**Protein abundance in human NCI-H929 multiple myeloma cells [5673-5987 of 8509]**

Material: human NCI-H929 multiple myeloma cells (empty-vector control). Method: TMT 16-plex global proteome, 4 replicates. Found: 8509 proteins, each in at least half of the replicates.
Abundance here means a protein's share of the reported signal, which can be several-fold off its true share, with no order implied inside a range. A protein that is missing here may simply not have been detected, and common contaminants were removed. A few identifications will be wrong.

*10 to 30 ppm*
ABCA2 (ATP-binding cassette sub-family A member 2) [Q9BZC7]; ABHD15 (Protein ABHD15) [Q6UXT9]; ABRAXAS1 (BRCA1-A complex subunit Abraxas 1) [Q6UWZ7]; ACTR3B (Actin-related protein 3B) [Q9P1U1]; ACVR1 (Activin receptor type-1) [Q04771]; ADPRH (ADP-ribosylhydrolase ARH1) [P54922]; AIRIM (AFG2-interacting ribosome maturation factor) [Q9NX04]; ALDH1A1 (Aldehyde dehydrogenase 1A1) [P00352]; ALKBH3 (Alpha-ketoglutarate-dependent dioxygenase alkB homolog 3) [Q96Q83]; ALKBH7 (Alpha-ketoglutarate-dependent dioxygenase alkB homolog 7, mitochondrial) [Q9BT30]; ANK2 (Ankyrin-2) [Q01484]; ANKRD50 (Ankyrin repeat domain-containing protein 50) [Q9ULJ7]; ANTXR2 (Anthrax toxin receptor 2) [P58335]; AP1AR (AP-1 complex-associated regulatory protein) [Q63HQ0].
AP5M1 (AP-5 complex subunit mu-1) [Q9H0R1]; ARB2A (Cotranscriptional regulator ARB2A) [Q8WUF8]; ARF5 (ADP-ribosylation factor 5) [P84085]; ARID5A (AT-rich interactive domain-containing protein 5A) [Q03989]; ARL3 (ADP-ribosylation factor-like protein 3) [P36405]; ASPHD2 (Aspartate beta-hydroxylase domain-containing protein 2) [Q6ICH7]; ATP1A3 (Sodium/potassium-transporting ATPase subunit alpha-3) [P13637]; ATP5F1D (ATP synthase F(1) complex subunit delta, mitochondrial) [P30049]; ATP6V0C (V-type proton ATPase 16 kDa proteolipid subunit c) [P27449]; ATP6V1F (V-type proton ATPase subunit F) [Q16864]; ATXN7 (Ataxin-7) [O15265]; ATXN7L3B (Ataxin-7-like protein 3B) [Q96GX2]; BACH2 (Transcription regulator protein BACH2) [Q9BYV9]; BANP (Protein BANP) [Q8N9N5].
BARD1 (BRCA1-associated RING domain protein 1) [Q99728]; BET1L (BET1-like protein) [Q9NYM9]; BIN1 (Myc box-dependent-interacting protein 1) [O00499]; BLOC1S1 (Biogenesis of lysosome-related organelles complex 1 subunit 1) [P78537]; BLOC1S5 (Biogenesis of lysosome-related organelles complex 1 subunit 5) [Q8TDH9]; BOLA1 (BolA-like protein 1) [Q9Y3E2]; BORCS7 (BLOC-1-related complex subunit 7) [Q96B45]; BPGM (Bisphosphoglycerate mutase) [P07738]; BTN3A2 (Butyrophilin subfamily 3 member A2) [P78410]; C19orf47 (Uncharacterized protein C19orf47) [Q8N9M1]; C6orf47 (Uncharacterized protein C6orf47) [O95873]; CACNA2D1 (Voltage-dependent calcium channel subunit alpha-2/delta-1) [P54289]; CADPS2 (Calcium-dependent secretion activator 2) [Q86UW7]; CANT1 (Soluble calcium-activated nucleotidase 1) [Q8WVQ1].
CBFA2T3 (Protein CBFA2T3) [O75081]; CCDC174 (Coiled-coil domain-containing protein 174) [Q6PII3]; CCDC32 (Coiled-coil domain-containing protein 32) [Q9BV29]; CCDC61 (Centrosomal protein CCDC61) [Q9Y6R9]; CCDC77 (Coiled-coil domain-containing protein 77) [Q9BR77]; CDC123 (Translation initiation factor eIF2 assembly protein) [O75794]; CDCA3 (Cell division cycle-associated protein 3) [Q99618]; CDKN1A (Cyclin-dependent kinase inhibitor 1) [P38936]; CDT1 (DNA replication factor Cdt1) [Q9H211]; CEBPB (CCAAT/enhancer-binding protein beta) [P17676]; CHCHD7 (Coiled-coil-helix-coiled-coil-helix domain-containing protein 7) [Q9BUK0]; CHFR (E3 ubiquitin-protein ligase CHFR) [Q96EP1]; CHST15 (Carbohydrate sulfotransferase 15) [Q7LFX5]; CIAO2A (Cytosolic iron-sulfur assembly component 2A) [Q9H5X1].
CKS1B (Cyclin-dependent kinases regulatory subunit 1) [P61024]; CMC2 (COX assembly mitochondrial protein 2 homolog) [Q9NRP2]; COA3 (Cytochrome c oxidase assembly factor 3 homolog, mitochondrial) [Q9Y2R0]; COP1 (E3 ubiquitin-protein ligase COP1) [Q8NHY2]; COPS7A (COP9 signalosome complex subunit 7a) [Q9UBW8]; COQ8B (Atypical kinase COQ8B, mitochondrial) [Q96D53]; CTU1 (Cytoplasmic tRNA 2-thiolation protein 1) [Q7Z7A3]; CUL7 (Cullin-7) [Q14999]; CXADR (Coxsackievirus and adenovirus receptor) [P78310]; CYTH2 (Cytohesin-2) [Q99418]; DAD1 (Dolichyl-diphosphooligosaccharide--protein glycosyltransferase subunit DAD1) [P61803]; DCAF15 (DDB1- and CUL4-associated factor 15) [Q66K64]; DENND5B (DENN domain-containing protein 5B) [Q6ZUT9]; DHCR24 (Delta(24)-sterol reductase) [Q15392].
DHRS11 (Dehydrogenase/reductase SDR family member 11) [Q6UWP2]; DHX35 (Probable ATP-dependent RNA helicase DHX35) [Q9H5Z1]; DMAC2 (Distal membrane-arm assembly complex protein 2) [Q9NW81]; DNAJB2 (DnaJ homolog subfamily B member 2) [P25686]; DSG2 (Desmoglein-2) [Q14126]; DTWD1 (tRNA-uridine aminocarboxypropyltransferase 1) [Q8N5C7]; DYNLL2 (Dynein light chain 2, cytoplasmic) [Q96FJ2]; EAF1 (ELL-associated factor 1) [Q96JC9]; EIF1AD (Probable RNA-binding protein EIF1AD) [Q8N9N8]; ELP6 (Elongator complex protein 6) [Q0PNE2]; ESCO2 (N-acetyltransferase ESCO2) [Q56NI9]; EXOSC5 (Exosome complex component RRP46) [Q9NQT4]; FAAP100 (Fanconi anemia core complex-associated protein 100) [Q0VG06]; FAM107B (Protein FAM107B) [Q9H098].
FAM177A1 (Protein FAM177A1) [Q8N128]; FAM210A (Protein FAM210A) [Q96ND0]; FAM32A (Protein FAM32A) [Q9Y421]; FBXL15 (F-box/LRR-repeat protein 15) [Q9H469]; FBXL17 (F-box/LRR-repeat protein 17) [Q9UF56]; FBXL18 (F-box/LRR-repeat protein 18) [Q96ME1]; FCF1 (rRNA-processing protein FCF1 homolog) [Q9Y324]; FERMT1 (Fermitin family homolog 1) [Q9BQL6]; FGGY (FGGY carbohydrate kinase domain-containing protein) [Q96C11]; FNTB (Protein farnesyltransferase subunit beta) [P49356]; FTSJ1 (tRNA (cytidine(32)/guanosine(34)-2'-O)-methyltransferase) [Q9UET6]; GALNT14 (Polypeptide N-acetylgalactosaminyltransferase 14) [Q96FL9]; GALNT4 (Polypeptide N-acetylgalactosaminyltransferase 4) [Q8N4A0]; GAMT (Guanidinoacetate N-methyltransferase) [Q14353].
GAS2 (Growth arrest-specific protein 2) [O43903]; GATAD1 (GATA zinc finger domain-containing protein 1) [Q8WUU5]; GET1 (Guided entry of tail-anchored proteins factor 1) [O00258]; GGT1/GGT3P/GGT2P (Glutathione hydrolase 1 proenzyme) [P19440]; GMEB2 (Glucocorticoid modulatory element-binding protein 2) [Q9UKD1]; GMFG (Glia maturation factor gamma) [O60234]; GNB4 (Guanine nucleotide-binding protein subunit beta-4) [Q9HAV0]; GPRASP2 (G-protein coupled receptor-associated sorting protein 2) [Q96D09]; GRPEL2 (GrpE protein homolog 2, mitochondrial) [Q8TAA5]; GTF3C6 (General transcription factor 3C polypeptide 6) [Q969F1]; HEATR6 (HEAT repeat-containing protein 6) [Q6AI08]; HID1 (Protein HID1) [Q8IV36]; HIVEP1 (Zinc finger protein 40) [P15822]; HSCB (Iron-sulfur cluster co-chaperone protein HscB) [Q8IWL3].
HSPBAP1 (HSPB1-associated protein 1) [Q96EW2]; ICAM3 (Intercellular adhesion molecule 3) [P32942]; IDS (Iduronate 2-sulfatase) [P22304]; INHBE (Inhibin beta E chain) [P58166]; INO80E (INO80 complex subunit E) [Q8NBZ0]; INPP5A (Inositol polyphosphate-5-phosphatase A) [Q14642]; ISCA2 (Iron-sulfur cluster assembly 2 homolog, mitochondrial) [Q86U28]; ISOC1 (Isochorismatase domain-containing protein 1) [Q96CN7]; ITGA3 (Integrin alpha-3) [P26006]; JAG1 (Protein jagged-1) [P78504]; KAT5 (Histone acetyltransferase KAT5) [Q92993]; KDM1B (Lysine-specific histone demethylase 2) [Q8NB78]; KHK (Ketohexokinase) [P50053]; KSR1 (Kinase suppressor of Ras 1) [Q8IVT5].
LAMP1 (Lysosome-associated membrane glycoprotein 1) [P11279]; LAMP2 (Lysosome-associated membrane glycoprotein 2) [P13473]; LGALS8 (Galectin-8) [O00214]; LIN9 (Protein lin-9 homolog) [Q5TKA1]; LIPE (Hormone-sensitive lipase) [Q05469]; LRRFIP2 (Leucine-rich repeat flightless-interacting protein 2) [Q9Y608]; LYPLAL1 (Lysophospholipase-like protein 1) [Q5VWZ2]; MAD2L1 (Mitotic spindle assembly checkpoint protein MAD2A) [Q13257]; MAEA (E3 ubiquitin-protein transferase MAEA) [Q7L5Y9]; MAPKBP1 (Mitogen-activated protein kinase-binding protein 1) [O60336]; MBTPS1 (Membrane-bound transcription factor site-1 protease) [Q14703]; MCRIP1 (Mapk-regulated corepressor-interacting protein 1) [C9JLW8]; MCUB (Calcium uniporter regulatory subunit MCUb, mitochondrial) [Q9NWR8]; METTL5 (rRNA N(6)-adenosine-methyltransferase METTL5) [Q9NRN9].
METTL8 (tRNA N(3)-cytidine methyltransferase METTL8, mitochondrial) [Q9H825]; MND1 (Meiotic nuclear division protein 1 homolog) [Q9BWT6]; MOCS1 (Molybdenum cofactor biosynthesis protein 1) [Q9NZB8]; MPDZ (Multiple PDZ domain protein) [O75970]; MRGBP (MRG/MORF4L-binding protein) [Q9NV56]; MRPS12 (Small ribosomal subunit protein uS12m) [O15235]; MSRB3 (Methionine-R-sulfoxide reductase B3) [Q8IXL7]; MT1E (Metallothionein-1E) [P04732]; MTF2 (Metal-response element-binding transcription factor 2) [Q9Y483]; MTRFR (Mitochondrial translation release factor in rescue) [Q9H3J6]; MTX2 (Metaxin-2) [O75431]; MUS81 (Structure-specific endonuclease subunit MUS81) [Q96NY9]; MUTYH (Adenine DNA glycosylase) [Q9UIF7]; MYC (Myc proto-oncogene protein) [P01106].
MYL6B (Myosin light chain 6B) [P14649]; MYO1B (Unconventional myosin-Ib) [O43795]; NAA20 (N-alpha-acetyltransferase 20) [P61599]; NADSYN1 (Glutamine-dependent NAD(+) synthetase) [Q6IA69]; NAV1 (Neuron navigator 1) [Q8NEY1]; NDUFA3 (NADH dehydrogenase [ubiquinone] 1 alpha subcomplex subunit 3) [O95167]; NDUFB3 (NADH dehydrogenase [ubiquinone] 1 beta subcomplex subunit 3) [O43676]; NDUFB5 (NADH dehydrogenase [ubiquinone] 1 beta subcomplex subunit 5, mitochondrial) [O43674]; NDUFB7 (NADH dehydrogenase [ubiquinone] 1 beta subcomplex subunit 7) [P17568]; NDUFS5 (NADH dehydrogenase [ubiquinone] iron-sulfur protein 5) [O43920]; NEK4 (Serine/threonine-protein kinase Nek4) [P51957]; NEU1 (Sialidase-1) [Q99519]; NFKBIL1 (NF-kappa-B inhibitor-like protein 1) [Q9UBC1]; NKAPD1 (Uncharacterized protein NKAPD1) [Q6ZUT1].
NOMO1 (BOS complex subunit NOMO1) [Q15155]; NPRL2 (GATOR1 complex protein NPRL2) [Q8WTW4]; NPRL3 (GATOR1 complex protein NPRL3) [Q12980]; NQO2 (Ribosyldihydronicotinamide dehydrogenase [quinone]) [P16083]; NR2C1 (Nuclear receptor subfamily 2 group C member 1) [P13056]; NRCAM (Neuronal cell adhesion molecule) [Q92823]; NSMCE2 (E3 SUMO-protein ligase NSE2) [Q96MF7]; NSUN3 (tRNA (cytosine(34)-C(5))-methyltransferase, mitochondrial) [Q9H649]; NT5C (5'(3')-deoxyribonucleotidase, cytosolic type) [Q8TCD5]; NUDCD2 (NudC domain-containing protein 2) [Q8WVJ2]; NUGGC (Nuclear GTPase SLIP-GC) [Q68CJ6]; NUS1 (Dehydrodolichyl diphosphate synthase complex subunit NUS1) [Q96E22]; OPA3 (Optic atrophy 3 protein) [Q9H6K4]; OTUD5 (OTU domain-containing protein 5) [Q96G74].
PALD1 (Paladin) [Q9ULE6]; PAM (Peptidyl-glycine alpha-amidating monooxygenase) [P19021]; PCGF5 (Polycomb group RING finger protein 5) [Q86SE9]; PDCD2L (Programmed cell death protein 2-like) [Q9BRP1]; PDCL3 (Phosducin-like protein 3) [Q9H2J4]; PET117 (Protein PET117 homolog, mitochondrial) [Q6UWS5]; PFKFB3 (6-phosphofructo-2-kinase/fructose-2,6-bisphosphatase 3) [Q16875]; PGGT1B (Geranylgeranyl transferase type-1 subunit beta) [P53609]; PHF19 (PHD finger protein 19) [Q5T6S3]; PLA2G15 (Lysosomal phospholipase A and acyltransferase) [Q8NCC3]; PLEKHA1 (Pleckstrin homology domain-containing family A member 1) [Q9HB21]; PLEKHM2 (Pleckstrin homology domain-containing family M member 2) [Q8IWE5]; POLD4 (DNA polymerase delta subunit 4) [Q9HCU8]; POLG2 (DNA polymerase subunit gamma-2) [Q9UHN1].
POLK (DNA polymerase kappa) [Q9UBT6]; POLR1D (Protein POLR1D, isoform 2) [P0DPB5]; POLR2G (DNA-directed RNA polymerase II subunit RPB7) [P62487]; PPM1H (Protein phosphatase 1H) [Q9ULR3]; PRKACB (cAMP-dependent protein kinase catalytic subunit beta) [P22694]; PSEN2 (Presenilin-2) [P49810]; PSMB10 (Proteasome subunit beta type-10) [P40306]; PSMB6 (Proteasome subunit beta type-6) [P28072]; PSMB9 (Proteasome subunit beta type-9) [P28065]; PTPRK (Receptor-type tyrosine-protein phosphatase kappa) [Q15262]; PUSL1 (tRNA pseudouridine synthase-like 1) [Q8N0Z8]; QSOX1 (Sulfhydryl oxidase 1) [O00391]; R3HCC1L (Coiled-coil domain-containing protein R3HCC1L) [Q7Z5L2]; RAB3A (Ras-related protein Rab-3A) [P20336].
RAB43 (Ras-related protein Rab-43) [Q86YS6]; RAB4B (Ras-related protein Rab-4B) [P61018]; RABIF (Guanine nucleotide exchange factor MSS4) [P47224]; RASSF2 (Ras association domain-containing protein 2) [P50749]; RBFOX2/RBFOX1 (RNA binding protein fox-1 homolog 2) [O43251]; RBMX2 (RNA-binding motif protein, X-linked 2) [Q9Y388]; RECK (Reversion-inducing cysteine-rich protein with Kazal motifs) [O95980]; RFXAP (Regulatory factor X-associated protein) [O00287]; RGS3 (Regulator of G-protein signaling 3) [P49796]; RMND1 (Required for meiotic nuclear division protein 1 homolog) [Q9NWS8]; RNF115 (E3 ubiquitin-protein ligase RNF115) [Q9Y4L5]; RNF13 (E3 ubiquitin-protein ligase RNF13) [O43567]; RNF168 (E3 ubiquitin-protein ligase RNF168) [Q8IYW5]; RNF34 (E3 ubiquitin-protein ligase RNF34) [Q969K3].
RPP21 (Ribonuclease P protein subunit p21) [Q9H633]; RPS6KB2 (Ribosomal protein S6 kinase beta-2) [Q9UBS0]; SCRN2 (Secernin-2) [Q96FV2]; SCRN3 (Secernin-3) [Q0VDG4]; SDHAF3 (Succinate dehydrogenase assembly factor 3, mitochondrial) [Q9NRP4]; SDHAF4 (Succinate dehydrogenase assembly factor 4, mitochondrial) [Q5VUM1]; SDR39U1 (Epimerase family protein SDR39U1) [Q9NRG7]; SENP5 (Sentrin-specific protease 5) [Q96HI0]; SEPTIN10 (Septin-10) [Q9P0V9]; SF3B5 (Splicing factor 3B subunit 5) [Q9BWJ5]; SFMBT1 (Scm-like with four MBT domains protein 1) [Q9UHJ3]; SFMBT2 (Scm-like with four MBT domains protein 2) [Q5VUG0]; SFN (14-3-3 protein sigma) [P31947]; SGO1 (Shugoshin 1) [Q5FBB7].
SGPP1 (Sphingosine-1-phosphate phosphatase 1) [Q9BX95]; SHQ1 (Protein SHQ1 homolog) [Q6PI26]; SLC19A1 (Reduced folate transporter) [P41440]; SLC25A4 (ADP/ATP translocase 1) [P12235]; SLC2A5 (Solute carrier family 2, facilitated glucose transporter member 5) [P22732]; SLC30A9 (Proton-coupled zinc antiporter SLC30A9, mitochondrial) [Q6PML9]; SLC37A4 (Glucose-6-phosphate exchanger SLC37A4) [O43826]; SLC38A1 (Sodium-coupled neutral amino acid symporter 1) [Q9H2H9]; SLC67A1 (Solute carrier family 67 member A1) [Q96BI1]; SLC9A6 (Sodium/hydrogen exchanger 6) [Q92581]; SMAD1 (Mothers against decapentaplegic homolog 1) [Q15797]; SMAD3 (Mothers against decapentaplegic homolog 3) [P84022]; SNAPC1 (snRNA-activating protein complex subunit 1) [Q16533]; SNX14 (Sorting nexin-14) [Q9Y5W7].
SNX4 (Sorting nexin-4) [O95219]; SP4 (Transcription factor Sp4) [Q02446]; SPIN1 (Spindlin-1) [Q9Y657]; STK11 (Serine/threonine-protein kinase STK11) [Q15831]; STXBP4 (Syntaxin-binding protein 4) [Q6ZWJ1]; SUPT3H (Transcription initiation protein SPT3 homolog) [O75486]; SUV39H2 (Histone-lysine N-methyltransferase SUV39H2) [Q9H5I1]; SYNGR2 (Synaptogyrin-2) [O43760]; TASP1 (Threonine aspartase 1) [Q9H6P5]; TBC1D10A (TBC1 domain family member 10A) [Q9BXI6]; TBC1D20 (TBC1 domain family member 20) [Q96BZ9]; TBC1D31 (TBC1 domain family member 31) [Q96DN5]; TFAP4 (Transcription factor AP-4) [Q01664]; THBS4 (Thrombospondin-4) [P35443].
TINF2 (TERF1-interacting nuclear factor 2) [Q9BSI4]; TLCD1 (TLC domain-containing protein 1) [Q96CP7]; TLE5 (TLE family member 5) [Q08117]; TMA7/TMA7B (Translation machinery-associated protein 7) [Q9Y2S6]; TMEM11 (Transmembrane protein 11, mitochondrial) [P17152]; TMEM115 (Transmembrane protein 115) [Q12893]; TMEM126A (Transmembrane protein 126A) [Q9H061]; TMEM230 (Transmembrane protein 230) [Q96A57]; TMEM68 (DGAT1/2-independent enzyme synthesizing storage lipids) [Q96MH6]; TMLHE (Trimethyllysine dioxygenase, mitochondrial) [Q9NVH6]; TNFRSF1B (Tumor necrosis factor receptor superfamily member 1B) [P20333]; TNKS (Poly [ADP-ribose] polymerase tankyrase-1) [O95271]; TNRC18 (Trinucleotide repeat-containing gene 18 protein) [O15417]; TOMM6 (Mitochondrial import receptor subunit TOM6 homolog) [Q96B49].
TPRG1L (Tumor protein p63-regulated gene 1-like protein) [Q5T0D9]; TRAM2 (Translocating chain-associated membrane protein 2) [Q15035]; TRIOBP (TRIO and F-actin-binding protein) [Q9H2D6]; TRMT12 (tRNA wybutosine-synthesizing protein 2 homolog) [Q53H54]; TRMT13 (tRNA:m(4)X modification enzyme TRM13 homolog) [Q9NUP7]; TRMU (Mitochondrial tRNA-specific 2-thiouridylase 1) [O75648]; TSEN2 (tRNA-splicing endonuclease subunit Sen2) [Q8NCE0]; TTC21B (Tetratricopeptide repeat protein 21B) [Q7Z4L5]; TTC38 (Tetratricopeptide repeat protein 38) [Q5R3I4]; TTLL7 (Tubulin polyglutamylase TTLL7) [Q6ZT98]; TUBB2A/TUBB2B (Tubulin beta-2A chain) [Q13885]; UQCC1 (Ubiquinol-cytochrome c reductase complex assembly factor 1) [Q9NVA1]; USP11 (Ubiquitin carboxyl-terminal hydrolase 11) [P51784]; USP32 (Ubiquitin carboxyl-terminal hydrolase 32) [Q8NFA0].
VAMP8 (Vesicle-associated membrane protein 8) [Q9BV40]; VCX2/VCX3A/VCX/… (Variable charge X-linked protein 2) [Q9H322]; WDR87 (WD repeat-containing protein 87) [Q6ZQQ6]; WDSUB1 (WD repeat, SAM and U-box domain-containing protein 1) [Q8N9V3]; WHAMM (WASP homolog-associated protein with actin, membranes and microtubules) [Q8TF30]; XPR1 (Solute carrier family 53 member 1) [Q9UBH6]; XYLT1 (Xylosyltransferase 1) [Q86Y38]; YIF1B (Protein YIF1B) [Q5BJH7]; ZBED5 (Zinc finger BED domain-containing protein 5) [Q49AG3]; ZBTB48 (Zinc finger and BTB domain-containing protein 48) [P10074]; ZC3H12A (Endoribonuclease ZC3H12A) [Q5D1E8]; ZC3H3 (Zinc finger CCCH domain-containing protein 3) [Q8IXZ2]; ZCCHC7 (Zinc finger CCHC domain-containing protein 7) [Q8N3Z6]; ZFP92 (Zinc finger protein 92 homolog) [A6NM28].
ZHX1 (Zinc fingers and homeoboxes protein 1) [Q9UKY1]; ZNF629 (Zinc finger protein 629) [Q9UEG4]; ZNF706 (Zinc finger protein 706) [Q9Y5V0]; ZNF768 (Zinc finger protein 768) [Q9H5H4]; ZNRF2 (E3 ubiquitin-protein ligase ZNRF2) [Q8NHG8]; ZSCAN18 (Zinc finger and SCAN domain-containing protein 18) [Q8TBC5]; ZWILCH (Protein zwilch homolog) [Q9H900].